== dhs-1 – DeHydrogenases, Short chain in Caenorhabditis elegans ==

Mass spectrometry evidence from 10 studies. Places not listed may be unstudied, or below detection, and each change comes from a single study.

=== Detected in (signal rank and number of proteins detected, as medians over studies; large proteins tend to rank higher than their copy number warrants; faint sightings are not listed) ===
- young adult — rank 2100 of 5400 (1 study)
- whole body — rank 2100 of 5100 (4 studies, 1900 to 3300)
- whole animal — rank 2900 of 5500 (2 studies, 2800 to 3000)
- whole organism — rank 3000 of 5200 (2 studies)

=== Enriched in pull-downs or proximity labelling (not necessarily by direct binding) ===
- streptavidin pull-downs from Caenorhabditis elegans worms | UFD-3 TurboID pull-down vs no TurboID control | 13× (n=3)
- antiserum co-immunoprecipitations from lysate of mixed-stage Caenorhabditis elegans worms | Sip1 pull-down vs pre-immune serum control, at 20 °C | quantified only in Sip1 20 °C (n=3)
- antiserum co-immunoprecipitations from lysate of mixed-stage Caenorhabditis elegans worms | Hsp16.2 pull-down vs pre-immune serum control, at 20 °C | quantified only in Hsp16.2 20 °C (n=3)